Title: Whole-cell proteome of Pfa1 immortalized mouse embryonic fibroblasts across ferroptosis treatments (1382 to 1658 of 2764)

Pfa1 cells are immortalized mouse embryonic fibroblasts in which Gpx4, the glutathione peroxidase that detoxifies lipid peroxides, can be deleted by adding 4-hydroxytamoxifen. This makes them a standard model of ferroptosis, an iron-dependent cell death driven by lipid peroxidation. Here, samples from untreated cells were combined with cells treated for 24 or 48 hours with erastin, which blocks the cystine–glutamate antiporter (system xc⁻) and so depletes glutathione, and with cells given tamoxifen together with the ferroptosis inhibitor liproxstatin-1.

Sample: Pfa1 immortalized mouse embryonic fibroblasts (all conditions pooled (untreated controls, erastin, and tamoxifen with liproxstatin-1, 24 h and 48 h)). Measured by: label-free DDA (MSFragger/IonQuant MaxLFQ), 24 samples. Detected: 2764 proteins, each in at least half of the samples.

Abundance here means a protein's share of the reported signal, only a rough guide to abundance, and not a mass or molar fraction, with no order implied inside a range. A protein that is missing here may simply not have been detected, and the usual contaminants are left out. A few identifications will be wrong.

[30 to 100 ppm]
Gene name	Protein name
Aaas	Aladin
Abcb1b	ATP-dependent translocase ABCB1
Acadm	Medium-chain specific acyl-CoA dehydrogenase, mitochondrial
Acads	Short-chain specific acyl-CoA dehydrogenase, mitochondrial
Acsl4	Long-chain-fatty-acid--CoA ligase 4
Adrm1	Proteasomal ubiquitin receptor ADRM1
Agfg1	Arf-GAP domain and FG repeat-containing protein 1
Ak4	Adenylate kinase 4, mitochondrial
Akr1b8	Aldose reductase-related protein 2
Ankfy1	Rabankyrin-5
Anxa8	Annexin A8
Ap3b1	AP-3 complex subunit beta-1
APSAEVEMTAYVILAHVTAQPAPNPEDLKR	Alpha-2-macroglobulin
ASFSVLGDILGSAMR	Alpha-2-macroglobulin
Asph	Aspartyl/asparaginyl beta-hydroxylase
Atad1	Outer mitochondrial transmembrane helix translocase
Atox1	Copper transport protein ATOX1
Atp2b1	Plasma membrane calcium-transporting ATPase 1
Atp6v1c1	V-type proton ATPase subunit C 1
B2m	Beta-2-microglobulin
Basp1	Brain acid soluble protein 1
Bax	Apoptosis regulator BAX
Brd4	Bromodomain-containing protein 4
Btf3l4	Transcription factor BTF3 homolog 4
Cand2	Cullin-associated NEDD8-dissociated protein 2
Casp3	Caspase-3
Cd109	CD109 antigen
Cd81	CD81 antigen
Cdk4	Cyclin-dependent kinase 4
Cep170	Centrosomal protein of 170 kDa
Cfl2	Cofilin-2
Cisd2	CDGSH iron-sulfur domain-containing protein 2
Clint1	Clathrin interactor 1
CLMEGAGDVAFVK	Serotransferrin
Clpx	ATP-dependent clpX-like chaperone, mitochondrial
Clta	Clathrin light chain A
Cnpy3	Protein canopy homolog 3
Col7a1	Collagen alpha-1(VII) chain
Cox7a2	Cytochrome c oxidase subunit 7A2, mitochondrial
Cpsf1	Cleavage and polyadenylation specificity factor subunit 1
Csnk1a1	Casein kinase I isoform alpha
Cstf1	Cleavage stimulation factor subunit 1
Cstf3	Cleavage stimulation factor subunit 3
Ctsl	Procathepsin L
Ctsz	Cathepsin Z
Cul1	Cullin-1
Cyp20a1	Cytochrome P450 20A1
Dap3	Small ribosomal subunit protein mS29
Dcaf13	DDB1- and CUL4-associated factor 13
Ddah2	Putative hydrolase DDAH2
Ddx24	ATP-dependent RNA helicase DDX24
Ddx56	Probable ATP-dependent RNA helicase DDX56
Degs1	Sphingolipid delta(4)-desaturase DES1
Des	Desmin
Dhrs7	Dehydrogenase/reductase SDR family member 7
Dhx36	ATP-dependent DNA/RNA helicase DHX36
Dimt1	Dimethyladenosine transferase
Dis3	Exosome complex exonuclease RRP44
Dnajb1	DnaJ homolog subfamily B member 1
Dnajc9	DnaJ homolog subfamily C member 9
Dpy30	Protein dpy-30 homolog
Dynlt1	Dynein light chain Tctex-type 1
Echs1	Enoyl-CoA hydratase, mitochondrial
Eea1	Early endosome antigen 1
Ehd2	EH domain-containing protein 2
Emc1	ER membrane protein complex subunit 1
Emc2	ER membrane protein complex subunit 2
Erlin2	Erlin-2
Esr1	Estrogen receptor
Exosc4	Exosome complex component RRP41
Faf2	FAS-associated factor 2
Fkbp9	Peptidyl-prolyl cis-trans isomerase FKBP9
Fmr1	Fragile X messenger ribonucleoprotein 1
Gcat	2-amino-3-ketobutyrate coenzyme A ligase, mitochondrial
Gcc2	GRIP and coiled-coil domain-containing protein 2
Gnai3	Guanine nucleotide-binding protein G(i) subunit alpha-3
Gnl2	Nucleolar GTP-binding protein 2
Gns	N-acetylglucosamine-6-sulfatase
Grhpr	Glyoxylate reductase/hydroxypyruvate reductase
Gtf2f1	General transcription factor IIF subunit 1
Gys1	Glycogen [starch] synthase, muscle
Hgs	Hepatocyte growth factor-regulated tyrosine kinase substrate
Hmga1	High mobility group protein HMG-I/HMG-Y
Hp1bp3	Heterochromatin protein 1-binding protein 3
Hprt1	Hypoxanthine-guanine phosphoribosyltransferase
Hspa4l	Heat shock 70 kDa protein 4L
Hspbp1	Hsp70-binding protein 1
Ifi35	Interferon-induced 35 kDa protein homolog
Ifitm3	Interferon-induced transmembrane protein 3
Igbp1	Immunoglobulin-binding protein 1
IITHPNFNGNTLDNDIMLIK	Trypsin
Ik	Protein Red
IntS13	Integrator complex subunit 13
Ints3	Integrator complex subunit 3
Isoc1	Isochorismatase domain-containing protein 1
Itgav	Integrin alpha-V
Klc2	Kinesin light chain 2
Krr1	KRR1 small subunit processome component homolog
Lamtor1	Ragulator complex protein LAMTOR1
Larp7	La-related protein 7
Ldhb	L-lactate dehydrogenase B chain
Lin7c	Protein lin-7 homolog C
Lmf2	Lipase maturation factor 2
Lsm2	U6 snRNA-associated Sm-like protein LSm2
Lsm6	U6 snRNA-associated Sm-like protein LSm6
Lsm7	U6 snRNA-associated Sm-like protein LSm7
Magoh	Protein mago nashi homolog
Mak16	Protein MAK16 homolog
Marcks	Myristoylated alanine-rich C-kinase substrate
Mdm4	Protein Mdm4
Mesd	LRP chaperone MESD
Metap2	Methionine aminopeptidase 2
MFLSFPTTK	Hemoglobin
Mlec	Malectin
Mov10	Putative helicase MOV-10
Mpst	3-mercaptopyruvate sulfurtransferase
Mrpl15	Large ribosomal subunit protein uL15m
Mrpl28	Large ribosomal subunit protein bL28m
Mrps17	Small ribosomal subunit protein uS17m
Mrps18b	Small ribosomal subunit protein mS40
Mrps22	Small ribosomal subunit protein mS22
Mrps23	Small ribosomal subunit protein mS23
Mrps34	Small ribosomal subunit protein mS34
Mrps36	Alpha-ketoglutarate dehydrogenase component 4
Mta1	Metastasis-associated protein MTA1
Mtpn	Myotrophin
Myo1b	Unconventional myosin-Ib
Myo1e	Unconventional myosin-Ie
Naa10	N-alpha-acetyltransferase 10
Napa	Alpha-soluble NSF attachment protein
Ncstn	Nicastrin
Ndrg1	Protein NDRG1
Ndufa10	NADH dehydrogenase [ubiquinone] 1 alpha subcomplex subunit 10, mitochondrial
Ndufa5	NADH dehydrogenase [ubiquinone] 1 alpha subcomplex subunit 5
Ndufa8	NADH dehydrogenase [ubiquinone] 1 alpha subcomplex subunit 8
Ndufb10	NADH dehydrogenase [ubiquinone] 1 beta subcomplex subunit 10
Ndufs3	NADH dehydrogenase [ubiquinone] iron-sulfur protein 3, mitochondrial
Ndufv1	NADH dehydrogenase [ubiquinone] flavoprotein 1, mitochondrial
Ndufv2	NADH dehydrogenase [ubiquinone] flavoprotein 2, mitochondrial
Nedd8	Ubiquitin-like protein NEDD8
Nemf	Ribosome quality control complex subunit NEMF
Ngdn	Neuroguidin
Nif3l1	NIF3-like protein 1
Nisch	Nischarin
Nle1	Notchless protein homolog 1
Nln	Neurolysin, mitochondrial
Noc3l	Nucleolar complex protein 3 homolog
Noc4l	Nucleolar complex protein 4 homolog
Nomo1	BOS complex subunit NOMO1
Nploc4	Nuclear protein localization protein 4 homolog
Nsdhl	Sterol-4-alpha-carboxylate 3-dehydrogenase, decarboxylating
Ntmt1	N-terminal Xaa-Pro-Lys N-methyltransferase 1
Ntrk3	NT-3 growth factor receptor
Nup107	Nuclear pore complex protein Nup107
Nup214	Nuclear pore complex protein Nup214
Nup43	Nucleoporin Nup43
Nup62	Nuclear pore glycoprotein p62
Otud6b	Deubiquitinase OTUD6B
P3h1	Prolyl 3-hydroxylase 1
Pacsin1	Protein kinase C and casein kinase substrate in neurons protein 1
Pafah1b2	Platelet-activating factor acetylhydrolase IB subunit alpha2
Pak1ip1	p21-activated protein kinase-interacting protein 1
Pcmt1	Protein-L-isoaspartate(D-aspartate) O-methyltransferase
Pgam5	Serine/threonine-protein phosphatase PGAM5, mitochondrial
Pgp	Glycerol-3-phosphate phosphatase
Phldb1	Pleckstrin homology-like domain family B member 1
Plk1	Serine/threonine-protein kinase PLK1
Plod1	Procollagen-lysine,2-oxoglutarate 5-dioxygenase 1
Pno1	RNA-binding protein PNO1
Pola1	DNA polymerase alpha catalytic subunit
Polr2a	DNA-directed RNA polymerase II subunit RPB1
Ppa2	Inorganic pyrophosphatase 2, mitochondrial
Ppan	Suppressor of SWI4 1 homolog
Prkar2a	cAMP-dependent protein kinase type II-alpha regulatory subunit
Prkrip1	PRKR-interacting protein 1
Prpf4	U4/U6 small nuclear ribonucleoprotein Prp4
Prpsap2	Phosphoribosyl pyrophosphate synthase-associated protein 2
Psap	Prosaposin
Psmg1	Proteasome assembly chaperone 1
Psmg3	Proteasome assembly chaperone 3
Ptcd3	Small ribosomal subunit protein mS39
Ptpa	Serine/threonine-protein phosphatase 2A activator
Purb	Transcriptional regulator protein Pur-beta
Pwp2	Periodic tryptophan protein 2 homolog
Qki	KH domain-containing RNA-binding protein QKI
Rab5a	Ras-related protein Rab-5A
Rab8a	Ras-related protein Rab-8A
Rad21	Double-strand-break repair protein rad21 homolog
Rad50	DNA repair protein RAD50
Rcl1	RNA 3'-terminal phosphate cyclase-like protein
Rcn3	Reticulocalbin-3
Rfc2	Replication factor C subunit 2
Rfc5	Replication factor C subunit 5
Rhog	Rho-related GTP-binding protein RhoG
Rpp30	Ribonuclease P protein subunit p30
Sacm1l	Phosphatidylinositol-3-phosphatase SAC1
Samm50	Sorting and assembly machinery component 50 homolog
Sart1	U4/U6.U5 tri-snRNP-associated protein 1
Scaf8	SR-related and CTD-associated factor 8
Scamp3	Secretory carrier-associated membrane protein 3
Scfd1	Sec1 family domain-containing protein 1
Scp2	Sterol carrier protein 2
Sec23a	Protein transport protein Sec23A
Sec62	Translocation protein SEC62
Seh1l	Nucleoporin SEH1
Sephs1	Selenide, water dikinase 1
Sf3b6	Splicing factor 3B subunit 6
Sgpl1	Sphingosine-1-phosphate lyase 1
Slc2a1	Solute carrier family 2, facilitated glucose transporter member 1
Slc38a2	Sodium-coupled neutral amino acid symporter 2
Slc39a7	Zinc transporter SLC39A7
Slc9a3r1	Na(+)/H(+) exchange regulatory cofactor NHE-RF1
Smad2	Mothers against decapentaplegic homolog 2
Snrnp40	U5 small nuclear ribonucleoprotein 40 kDa protein
Snrpb2	U2 small nuclear ribonucleoprotein B''
Snrpf	Small nuclear ribonucleoprotein F
Snx6	Sorting nexin-6
Snx9	Sorting nexin-9
Son	Protein SON
Spart	Spartin
Spcs1	Signal peptidase complex subunit 1
Specc1	Cytospin-B
Stk24	Serine/threonine-protein kinase 24
Stub1	E3 ubiquitin-protein ligase CHIP
Stx12	Syntaxin-12
Supt4h1a	Transcription elongation factor SPT4-A
Surf4	Surfeit locus protein 4
Taco1	Translational activator of cytochrome c oxidase 1
Tapbp	Tapasin
Tbcb	Tubulin-folding cofactor B
Tbcd	Tubulin-specific chaperone D
Tbl2	Transducin beta-like protein 2
Tecr	Very-long-chain enoyl-CoA reductase
Thbs1	Thrombospondin-1
Tln2	Talin-2
Tm9sf3	Transmembrane 9 superfamily member 3
Tma7	Translation machinery-associated protein 7
Tmco1	Calcium load-activated calcium channel
Tmem109	Voltage-gated monoatomic cation channel TMEM109
Tmem126a	Transmembrane protein 126A
Tmem33	Transmembrane protein 33
Tmx1	Thioredoxin-related transmembrane protein 1
Tomm40	Mitochondrial import receptor subunit TOM40 homolog
Tra2a	Transformer-2 protein homolog alpha
Trip10	Cdc42-interacting protein 4
Trip12	E3 ubiquitin-protein ligase TRIP12
Trip13	Pachytene checkpoint protein 2 homolog
Tsg101	Tumor susceptibility gene 101 protein
Tuba1c	Tubulin alpha-1C chain
Tulp3	Tubby-related protein 3
Txlna	Alpha-taxilin
Ubr5	E3 ubiquitin-protein ligase UBR5
Ubxn1	UBX domain-containing protein 1
Uck2	Uridine-cytidine kinase 2
Ufm1	Ubiquitin-fold modifier 1
Ugp2	UTP--glucose-1-phosphate uridylyltransferase
Uhrf1	E3 ubiquitin-protein ligase UHRF1
Uqcr10	Cytochrome b-c1 complex subunit 9
Uqcrh	Cytochrome b-c1 complex subunit 6, mitochondrial
Usp10	Ubiquitin carboxyl-terminal hydrolase 10
Usp39	Ubiquitin carboxyl-terminal hydrolase 39
Usp4	Ubiquitin carboxyl-terminal hydrolase 4
Utp15	U3 small nucleolar RNA-associated protein 15 homolog
Utp3	Something about silencing protein 10
Vamp3	Vesicle-associated membrane protein 3
VLSAADKGNVK	Hemoglobin
Vps52	Vacuolar protein sorting-associated protein 52 homolog
Wdr18	WD repeat-containing protein 18
Wdr5	WD repeat-containing protein 5
Wdr75	WD repeat-containing protein 75
Wdr77	Methylosome protein WDR77
Xdh	Xanthine dehydrogenase/oxidase
Ykt6	Synaptobrevin homolog YKT6
Zfr	Zinc finger RNA-binding protein
Znf706	Zinc finger protein 706
Zw10	Centromere/kinetochore protein zw10 homolog
Zwint	Outer kinetochore KNL1 complex subunit ZWINT